# THOC2 (Uncharacterized protein), Cavia porcellus

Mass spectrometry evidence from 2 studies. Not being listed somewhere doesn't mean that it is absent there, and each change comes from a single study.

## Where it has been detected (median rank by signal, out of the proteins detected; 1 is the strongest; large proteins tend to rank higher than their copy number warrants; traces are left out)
retina; #660 of 6600 (1 study)
choroid; #2400 of 6700 (1 study)
sclera; #2600 of 6100 (1 study)

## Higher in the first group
left ventricle free wall of guinea pig hearts | aortic constriction plus isoproterenol heart failure vs sham control | 1.4x (n=4)